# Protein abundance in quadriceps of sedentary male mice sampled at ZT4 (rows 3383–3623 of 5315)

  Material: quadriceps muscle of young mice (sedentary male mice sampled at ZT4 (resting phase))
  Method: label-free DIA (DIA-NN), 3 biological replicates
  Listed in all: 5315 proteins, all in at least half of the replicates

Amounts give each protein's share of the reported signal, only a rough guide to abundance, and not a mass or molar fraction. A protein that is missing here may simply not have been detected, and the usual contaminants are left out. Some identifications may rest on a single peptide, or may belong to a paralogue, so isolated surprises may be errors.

| gene | protein name | amount (ppm) | seen in |
| --- | --- | --- | --- |
| Cdc5l | Cell division cycle 5-like protein | 3.6 | 3/3 |
| Acss3 | Acyl-CoA synthetase short-chain family member 3, mitochondrial | 3.6 | 3/3 |
| Adam9 | Disintegrin and metalloproteinase domain-containing protein 9 | 3.6 | 3/3 |
| Phyhd1 | Phytanoyl-CoA dioxygenase domain-containing protein 1 | 3.6 | 3/3 |
| Kcmf1 | E3 ubiquitin-protein ligase KCMF1 | 3.6 | 3/3 |
| Cd55 | Complement decay-accelerating factor, GPI-anchored | 3.6 | 3/3 |
| Pakap | Paralemmin A kinase anchor protein | 3.6 | 3/3 |
| Qtrt1 | Queuine tRNA-ribosyltransferase catalytic subunit 1 | 3.6 | 3/3 |
| Scly | Selenocysteine lyase | 3.6 | 3/3 |
| Fubp3 | Far upstream element (FUSE) binding protein 3 | 3.6 | 3/3 |
| Rilpl1 | RILP-like protein 1 | 3.6 | 3/3 |
| Mapkapk3 | MAP kinase-activated protein kinase 3 | 3.6 | 3/3 |
| Slc25a16 | Solute carrier family 25 member 16 | 3.6 | 3/3 |
| Snrnp40 | U5 small nuclear ribonucleoprotein 40 kDa protein | 3.6 | 3/3 |
| Pla2g6 | 85/88 kDa calcium-independent phospholipase A2 | 3.6 | 3/3 |
| Nhej1 | Non-homologous end-joining factor 1 | 3.6 | 3/3 |
| Klhl21 | Kelch-like protein 21 | 3.6 | 3/3 |
| Prrc2a | Protein PRRC2A | 3.6 | 3/3 |
| Ugdh | UDP-glucose 6-dehydrogenase | 3.6 | 3/3 |
| Commd9 | COMM domain-containing protein 9 | 3.6 | 3/3 |
| Pigk | GPI-anchor transamidase | 3.6 | 3/3 |
| Srsf6 | Serine/arginine-rich splicing factor 6 | 3.6 | 3/3 |
| Srpk2 | SRSF protein kinase 2 | 3.6 | 3/3 |
| Srgap2 | SLIT-ROBO Rho GTPase-activating protein 2 | 3.6 | 3/3 |
| Riox2 | Ribosomal oxygenase 2 | 3.5 | 2/3 |
| Ncoa5 | Nuclear receptor coactivator 5 | 3.5 | 3/3 |
| Erbin | Erbin | 3.5 | 3/3 |
| Snrpn | Small nuclear ribonucleoprotein-associated protein | 3.5 | 3/3 |
| Pcnp | PEST proteolytic signal-containing nuclear protein | 3.5 | 3/3 |
| Sec61g | Protein transport protein Sec61 subunit gamma | 3.5 | 3/3 |
| Tubg1 | Tubulin gamma-1 chain | 3.5 | 3/3 |
| Dpp8 | Dipeptidyl peptidase 8 | 3.5 | 3/3 |
| Col3a1 | Collagen alpha-1(III) chain | 3.5 | 3/3 |
| Mia3 | Transport and Golgi organization protein 1 homolog | 3.5 | 3/3 |
| Ntpcr | Cancer-related nucleoside-triphosphatase homolog | 3.5 | 3/3 |
| Myd88 | Myeloid differentiation primary response protein MyD88 | 3.5 | 3/3 |
| Pde4d | 3',5'-cyclic-AMP phosphodiesterase 4D | 3.5 | 3/3 |
| Nmrk2 | Nicotinamide riboside kinase 2 | 3.5 | 3/3 |
| Trappc5 | Trafficking protein particle complex subunit 5 | 3.5 | 3/3 |
| Gnpat | Dihydroxyacetone phosphate acyltransferase | 3.5 | 3/3 |
| Aldh9a1 | 4-trimethylaminobutyraldehyde dehydrogenase | 3.5 | 3/3 |
| Dhps | Deoxyhypusine synthase | 3.5 | 3/3 |
| Ksr1 | Kinase suppressor of ras 1 | 3.5 | 3/3 |
| Tm9sf3 | Transmembrane 9 superfamily member 3 | 3.5 | 3/3 |
| Cc2d1a | Coiled-coil and C2 domain-containing protein 1A | 3.5 | 3/3 |
| Rnf170 | E3 ubiquitin-protein ligase RNF170 | 3.5 | 3/3 |
| Nme6 | Nucleoside diphosphate kinase 6 | 3.4 | 3/3 |
| Mtln | Mitoregulin | 3.4 | 3/3 |
| Ca14 | Carbonic anhydrase 14 | 3.4 | 3/3 |
| Kti12 | Protein KTI12 homolog | 3.4 | 3/3 |
| Gatc | Glutamyl-tRNA(Gln) amidotransferase subunit C, mitochondrial | 3.4 | 3/3 |
| Fbln2 | Fibulin-2 | 3.4 | 3/3 |
| Hmgn1 | Non-histone chromosomal protein HMG-14 | 3.4 | 3/3 |
| Ogfr | Opioid growth factor receptor | 3.4 | 3/3 |
| Sf3b6 | Splicing factor 3B subunit 6 | 3.4 | 3/3 |
| Gtdc1 | tRNA-queuosine alpha-mannosyltransferase | 3.4 | 3/3 |
| Alg9 | Alpha-1,2-mannosyltransferase ALG9 | 3.4 | 3/3 |
| Mrps18a | Large ribosomal subunit protein mL66 | 3.4 | 3/3 |
| Mrps15 | Small ribosomal subunit protein uS15m | 3.4 | 3/3 |
| Hdac2 | Histone deacetylase 2 | 3.4 | 3/3 |
| Spryd7 | SPRY domain-containing protein 7 | 3.4 | 3/3 |
| Pon1 | Serum paraoxonase/arylesterase 1 | 3.4 | 3/3 |
| Nln | Neurolysin, mitochondrial | 3.4 | 3/3 |
| Triap1 | TP53-regulated inhibitor of apoptosis 1 | 3.4 | 3/3 |
| Map1s | Microtubule-associated protein 1S | 3.4 | 3/3 |
| Chd4 | Chromodomain-helicase-DNA-binding protein 4 | 3.4 | 3/3 |
| Nup133 | Nuclear pore complex protein Nup133 | 3.4 | 3/3 |
| Ppm1g | Protein phosphatase 1G | 3.4 | 3/3 |
| Itsn1 | Intersectin-1 | 3.4 | 3/3 |
| Ddi2 | Protein DDI1 homolog 2 | 3.4 | 3/3 |
| Zng1 | Zinc-regulated GTPase metalloprotein activator 1 | 3.4 | 3/3 |
| Nrp1 | Neuropilin-1 | 3.4 | 3/3 |
| Coro1a | Coronin-1A | 3.4 | 3/3 |
| Dhx29 | ATP-dependent RNA helicase DHX29 | 3.4 | 3/3 |
| Rrm2b | Ribonucleoside-diphosphate reductase subunit M2 B | 3.4 | 3/3 |
| Atxn2 | Ataxin 2 | 3.4 | 3/3 |
| Mms19 | MMS19 nucleotide excision repair protein homolog | 3.4 | 3/3 |
| Kif13a | Kinesin family member 13A | 3.4 | 3/3 |
| C8g | Complement component C8 gamma chain | 3.3 | 3/3 |
| Hnmt | Histamine N-methyltransferase | 3.3 | 3/3 |
| Tapbp | Tapasin | 3.3 | 3/3 |
| Man2b1 | Lysosomal alpha-mannosidase | 3.3 | 3/3 |
| Mark2 | Serine/threonine-protein kinase MARK2 | 3.3 | 3/3 |
| Mrps18c | Small ribosomal subunit protein bS18m | 3.3 | 2/3 |
| Vtn | Vitronectin | 3.3 | 3/3 |
| Asb10 | Ankyrin repeat and SOCS box protein 10 | 3.3 | 3/3 |
| Ctu2 | Cytoplasmic tRNA 2-thiolation protein 2 | 3.3 | 3/3 |
| Pgrmc1 | Membrane-associated progesterone receptor component 1 | 3.3 | 3/3 |
| Mrps14 | Small ribosomal subunit protein uS14m | 3.3 | 3/3 |
| Rimoc1 | RAB7A-interacting MON1-CCZ1 complex subunit 1 | 3.3 | 3/3 |
| Pnpla8 | Calcium-independent phospholipase A2-gamma | 3.3 | 3/3 |
| Mdga1 | MAM domain-containing glycosylphosphatidylinositol anchor protein 1 | 3.3 | 3/3 |
| P4ha1 | Prolyl 4-hydroxylase subunit alpha-1 | 3.3 | 3/3 |
| Rwdd4 | RWD domain-containing protein 4 | 3.3 | 3/3 |
| Chchd5 | Coiled-coil-helix-coiled-coil-helix domain-containing protein 5 | 3.3 | 3/3 |
| Sart3 | Spliceosome associated factor 3, U4/U6 recycling protein | 3.3 | 3/3 |
| Nub1 | NEDD8 ultimate buster 1 | 3.3 | 3/3 |
| Lama5 | Laminin subunit alpha-5 | 3.3 | 3/3 |
| Rhog | Rho-related GTP-binding protein RhoG | 3.3 | 3/3 |
| Procr | Endothelial protein C receptor | 3.3 | 3/3 |
| Slc15a4 | Solute carrier family 15 member 4 | 3.3 | 3/3 |
| Mup3 | Major urinary protein 3 | 3.3 | 3/3 |
| Ctbs | Di-N-acetylchitobiase | 3.3 | 3/3 |
| Cpsf6 | Cleavage and polyadenylation specificity factor subunit 6 | 3.3 | 3/3 |
| Cd200 | OX-2 membrane glycoprotein | 3.3 | 3/3 |
| Cotl1 | Coactosin-like protein | 3.3 | 3/3 |
| Rangap1 | Ran GTPase-activating protein 1 | 3.3 | 3/3 |
| Oma1 | Metalloendopeptidase OMA1, mitochondrial | 3.3 | 3/3 |
| Dctn6 | Dynactin subunit 6 | 3.3 | 3/3 |
| Nup85 | Nuclear pore complex protein Nup85 | 3.3 | 3/3 |
| Cd47 | Leukocyte surface antigen CD47 | 3.2 | 3/3 |
| Cox7a2l | Cytochrome c oxidase subunit 7A2-like, mitochondrial | 3.2 | 3/3 |
| Fdxr | NADPH:adrenodoxin oxidoreductase, mitochondrial | 3.2 | 3/3 |
| Orai1 | Calcium release-activated calcium channel protein 1 | 3.2 | 3/3 |
| Prmt9 | Protein arginine N-methyltransferase 9 | 3.2 | 3/3 |
| Atxn2l | Ataxin 2-like | 3.2 | 3/3 |
| Cebpzos | Protein CEBPZOS | 3.2 | 3/3 |
| Rnf181 | E3 ubiquitin-protein ligase RNF181 | 3.2 | 3/3 |
| Ctf1 | Cardiotrophin-1 | 3.2 | 3/3 |
| Mpp1 | 55 kDa erythrocyte membrane protein | 3.2 | 3/3 |
| Gripap1 | GRIP1 associated protein 1 | 3.2 | 3/3 |
| Gm11444 |  | 3.2 | 3/3 |
| Wdr18 | WD repeat-containing protein 18 | 3.2 | 3/3 |
| Serf2 | Small EDRK-rich factor 2 | 3.2 | 3/3 |
| G6pdx | Glucose-6-phosphate 1-dehydrogenase X | 3.2 | 3/3 |
| Nudt18 | 8-oxo-dGDP phosphatase NUDT18 | 3.2 | 3/3 |
| Gar1 | H/ACA ribonucleoprotein complex subunit 1 | 3.2 | 3/3 |
| Cers1 | Ceramide synthase 1 | 3.2 | 3/3 |
| Nsdhl | Sterol-4-alpha-carboxylate 3-dehydrogenase, decarboxylating | 3.2 | 3/3 |
| Lgals3bp | Galectin-3-binding protein | 3.2 | 3/3 |
| Prpf40a | Pre-mRNA-processing factor 40 homolog A | 3.2 | 3/3 |
| Capn7 | Calpain-7 | 3.2 | 3/3 |
| Atg4a | Cysteine protease ATG4A | 3.2 | 3/3 |
| Slc25a24 | Mitochondrial adenyl nucleotide antiporter SLC25A24 | 3.1 | 3/3 |
| Smoc2 | SPARC-related modular calcium-binding protein 2 | 3.1 | 3/3 |
| Nudt21 | Cleavage and polyadenylation specificity factor subunit 5 | 3.1 | 3/3 |
| Nagk | N-acetyl-D-glucosamine kinase | 3.1 | 3/3 |
| Stau2 | Double-stranded RNA-binding protein Staufen homolog 2 | 3.1 | 3/3 |
| Wls | Protein wntless homolog | 3.1 | 3/3 |
| Rps6kb1 | Ribosomal protein S6 kinase beta-1 | 3.1 | 3/3 |
| Rcan1 | Calcipressin-1 | 3.1 | 3/3 |
| Ncam1 | Neural cell adhesion molecule 1 | 3.1 | 3/3 |
| Rab22a | Ras-related protein Rab-22A | 3.1 | 3/3 |
| Vamp8 | Vesicle-associated membrane protein 8 | 3.1 | 3/3 |
| Nubp2 | Cytosolic Fe-S cluster assembly factor NUBP2 | 3.1 | 3/3 |
| Tmem70 | Transmembrane protein 70, mitochondrial | 3.1 | 3/3 |
| Tamm41 | Phosphatidate cytidylyltransferase, mitochondrial | 3.1 | 3/3 |
| Arfgap1 | ADP-ribosylation factor GTPase-activating protein 1 | 3.1 | 3/3 |
| Chmp2b | Charged multivesicular body protein 2b | 3.1 | 3/3 |
| Abca8b | ABC-type organic anion transporter ABCA8B | 3.1 | 3/3 |
| Cd2ap | CD2-associated protein | 3.1 | 3/3 |
| Reps1 | RalBP1-associated Eps domain-containing protein 1 | 3.1 | 3/3 |
| Nit1 | Deaminated glutathione amidase | 3.1 | 3/3 |
| Txnip | Thioredoxin-interacting protein | 3.1 | 3/3 |
| Smc1a | Structural maintenance of chromosomes protein 1A | 3.1 | 3/3 |
| Gnai3 | Guanine nucleotide-binding protein G(i) subunit alpha-3 | 3.1 | 3/3 |
| Abcc4 | ATP-binding cassette sub-family C member 4 | 3.1 | 3/3 |
| Scyl1 | N-terminal kinase-like protein | 3.1 | 3/3 |
| Cops7b | COP9 signalosome complex subunit 7b | 3.1 | 3/3 |
| Pcyox1l | Prenylcysteine oxidase 1 like | 3.1 | 2/3 |
| Trappc11 | Trafficking protein particle complex subunit 11 | 3.1 | 3/3 |
| Map1a | Microtubule-associated protein 1A | 3.1 | 3/3 |
| Scamp1 | Secretory carrier-associated membrane protein 1 | 3.1 | 3/3 |
| Clns1a | Methylosome subunit pICln | 3.1 | 3/3 |
| Ap3b1 | AP-3 complex subunit beta-1 | 3.1 | 3/3 |
| P33monox | Putative monooxygenase p33MONOX | 3.1 | 3/3 |
| Ipo9 | Importin-9 | 3 | 3/3 |
| Rab3gap1 | Rab3 GTPase-activating protein catalytic subunit | 3 | 3/3 |
| Kank3 | KN motif and ankyrin repeat domain-containing protein 3 | 3 | 3/3 |
| Ccdc22 | Coiled-coil domain-containing protein 22 | 3 | 3/3 |
| Emc10 | ER membrane protein complex subunit 10 | 3 | 3/3 |
| Styxl2 | Serine/threonine/tyrosine-interacting-like protein 2 | 3 | 3/3 |
| Stk38l | Serine/threonine-protein kinase 38-like | 3 | 3/3 |
| Prodh | Proline dehydrogenase 1, mitochondrial | 3 | 3/3 |
| Thrsp | Thyroid hormone-inducible hepatic protein | 3 | 3/3 |
| Nt5m | 5'(3')-deoxyribonucleotidase, mitochondrial | 3 | 3/3 |
| Yap1 | Transcriptional coactivator YAP1 | 3 | 3/3 |
| Micall1 | MICAL-like protein 1 | 3 | 3/3 |
| Cbx5 | Chromobox protein homolog 5 | 3 | 2/3 |
| Pacs2 | Phosphofurin acidic cluster sorting protein 2 | 3 | 3/3 |
| Sdhaf1 | Succinate dehydrogenase assembly factor 1, mitochondrial | 3 | 3/3 |
| Eif4ebp1 | Eukaryotic translation initiation factor 4E-binding protein 1 | 3 | 3/3 |
| Copg2 | Coatomer subunit gamma-2 | 3 | 3/3 |
| Cyp2u1 | Cytochrome P450 2U1 | 3 | 3/3 |
| Wdr82 | WD repeat-containing protein 82 | 3 | 3/3 |
| Scfd2 | Sec1 family domain-containing protein 2 | 3 | 3/3 |
| Mboat7 | Membrane-bound acylglycerophosphatidylinositol O-acyltransferase MBOAT7 | 3 | 3/3 |
| Gucy1b1 | Guanylate cyclase soluble subunit beta-1 | 3 | 3/3 |
| Pygl | Glycogen phosphorylase, liver form | 3 | 3/3 |
| Sil1 | Nucleotide exchange factor SIL1 | 3 | 3/3 |
| Relch | RAB11-binding protein RELCH | 3 | 3/3 |
| Emc4 | ER membrane protein complex subunit 4 | 3 | 3/3 |
| Nt5c3b | 7-methylguanosine phosphate-specific 5'-nucleotidase | 3 | 3/3 |
| Mup1 | Major urinary protein 1 | 3 | 3/3 |
| Prmt7 | Protein arginine N-methyltransferase 7 | 3 | 3/3 |
| Senp8 | Sentrin-specific protease 8 | 3 | 3/3 |
| Atg16l1 | Autophagy-related protein 16-1 | 3 | 3/3 |
| Slc25a19 | Mitochondrial thiamine pyrophosphate carrier | 3 | 3/3 |
| Nhp2 | H/ACA ribonucleoprotein complex subunit 2 | 3 | 3/3 |
| Psmd10 | 26S proteasome non-ATPase regulatory subunit 10 | 3 | 3/3 |
| Casp12 | Caspase-12 | 3 | 3/3 |
| Rab9a | Ras-related protein Rab-9A | 3 | 3/3 |
| Trappc8 | Trafficking protein particle complex 8 | 3 | 3/3 |
| Stambp | STAM-binding protein | 3 | 3/3 |
| C8a | Complement component C8 alpha chain | 3 | 3/3 |
| Chid1 | Chitinase domain-containing protein 1 | 3 | 3/3 |
| Alg2 | Alpha-1,3/1,6-mannosyltransferase ALG2 | 3 | 3/3 |
| Oga | Protein O-GlcNAcase | 3 | 3/3 |
| Efemp1 | EGF-containing fibulin-like extracellular matrix protein 1 | 2.9 | 3/3 |
| Gabarapl2 | Gamma-aminobutyric acid receptor-associated protein-like 2 | 2.9 | 3/3 |
| Inpp4a | Inositol polyphosphate-4-phosphatase type I A | 2.9 | 3/3 |
| Gmppa | Mannose-1-phosphate guanylyltransferase regulatory subunit alpha | 2.9 | 3/3 |
| Rnase4 | Ribonuclease 4 | 2.9 | 3/3 |
| Rapgef1 | CRK SH3-binding GNRP | 2.9 | 3/3 |
| Isca1 | Iron-sulfur cluster assembly 1 homolog, mitochondrial | 2.9 | 3/3 |
| Snrpg | Small nuclear ribonucleoprotein G | 2.9 | 3/3 |
| Hgfac | Hepatocyte growth factor activator serine protease | 2.9 | 2/3 |
| Golga5 | Golgin subfamily A member 5 | 2.9 | 3/3 |
| Sf3a3 | Splicing factor 3A subunit 3 | 2.9 | 3/3 |
| Ahsa2 | Activator of 90 kDa heat shock protein ATPase homolog 2 | 2.9 | 3/3 |
| Hnrnpul1 | Heterogeneous nuclear ribonucleoprotein U-like protein 1 | 2.9 | 3/3 |
| Psmf1 | Proteasome inhibitor PI31 subunit | 2.9 | 3/3 |
| Ranbp10 | Ran-binding protein 10 | 2.9 | 3/3 |
| Poglut1 | Protein O-glucosyltransferase 1 | 2.9 | 3/3 |
| Puf60 | Poly(U)-binding-splicing factor PUF60 | 2.9 | 3/3 |
| Ppp1r11 | E3 ubiquitin-protein ligase PPP1R11 | 2.9 | 3/3 |
| Pspc1 | Paraspeckle component 1 | 2.9 | 3/3 |
| Alas1 | 5-aminolevulinate synthase, non-specific, mitochondrial | 2.9 | 2/3 |
| Tsc1 | Hamartin | 2.9 | 3/3 |
| Aldoart2 | Fructose-bisphosphate aldolase | 2.9 | 3/3 |
| Eefsec | Selenocysteine-specific elongation factor | 2.9 | 3/3 |
| Commd2 | COMM domain-containing protein 2 | 2.9 | 3/3 |
| Aifm2 | Ferroptosis suppressor protein 1 | 2.9 | 3/3 |
| Rragc | Ras-related GTP-binding protein C | 2.9 | 3/3 |
| Rpa2 | Replication protein A 32 kDa subunit | 2.9 | 3/3 |
| Tmem30a | Cell cycle control protein 50A | 2.9 | 3/3 |
| Tomm40l | Mitochondrial import receptor subunit TOM40B | 2.9 | 3/3 |
| Plekhf1 | Pleckstrin homology domain-containing family F member 1 | 2.9 | 3/3 |
| Cspg4 | Chondroitin sulfate proteoglycan 4 | 2.9 | 3/3 |
| Arhgef10l | Rho guanine nucleotide exchange factor 10-like protein | 2.9 | 3/3 |
| Dock7 | Dedicator of cytokinesis protein 7 | 2.8 | 3/3 |